CPN60B4 (Chaperonin 60 subunit beta 4, chloroplastic), Arabidopsis thaliana

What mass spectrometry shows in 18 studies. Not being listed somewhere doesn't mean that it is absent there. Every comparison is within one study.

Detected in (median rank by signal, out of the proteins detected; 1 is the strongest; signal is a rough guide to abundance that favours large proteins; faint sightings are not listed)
* seedling (Arabidopsis thaliana with Actinacidiphila bryophytorum): no. 490 of 2400 (1 study)
* seedling (Arabidopsis thaliana with Actinacidiphila cocklensis): no. 510 of 2400 (1 study)
* shoot: no. 1900 of 4100 (2 studies, 1900 to 2000)
* leaf: no. 1700 of 3000 (3 studies, 1100 to 1800)
* seedling: no. 2300 of 5600 (8 studies, middle half 1100 to 2800)
* rosette: no. 2900 of 4600 (2 studies, 2500 to 3400)

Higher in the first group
* whole seedlings of Arabidopsis thaliana Col-0 grown 3 days in the dark | 72 h white light vs 0 h (etiolated) | 4.3× (n=3)
* whole seedlings of Arabidopsis thaliana Col-0 grown 3 days in the dark | 96 h white light vs 0 h (etiolated) | 5.1× (n=3)

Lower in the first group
* leaves of mature rosette of Arabidopsis thaliana | ciaf1-1 mutant vs wild type Col-0 | 1.7× (n=2)
* seedlings of Arabidopsis thaliana Col-0 | 150 mM NaCl for 2 days vs untreated, in Col-0 | 2× (n=3)
* Arabidopsis thaliana plants | nitrogen starvation vs control with nitrogen, in atg5 knockout | quantified only in atg5 control (n=4)
* Arabidopsis thaliana plants | nitrogen starvation vs control with nitrogen, in atg7 knockout | quantified only in atg7 control (n=4)
* Arabidopsis thaliana plants | nitrogen starvation vs control with nitrogen, in atg8 nine-gene mutant | quantified only in atg8 control (n=4)

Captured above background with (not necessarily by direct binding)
* anti-GFP pull-downs from leaves of adult Arabidopsis thaliana plants inoculated with Pseudomonas syringae pv. tomato DC3000 (HopZ1a) | YFP-RH3 pull-down vs untransformed control, Pst DC3000 (HopZ1a) inoculated | quantified only in RH3 HopZ1a (n=3)